**APZ42_016291, Glutamine--fructose-6-phosphate transaminase (isomerizing), Daphnia magna**

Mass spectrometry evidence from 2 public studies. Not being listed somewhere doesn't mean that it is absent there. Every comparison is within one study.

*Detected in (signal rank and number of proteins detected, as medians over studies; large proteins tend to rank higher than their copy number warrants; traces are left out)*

  gut [no. 300 of 5000 (1 study)]
  whole body [no. 490 of 4400 (1 study)]
  whole organism [no. 470 of 2300 (1 study)]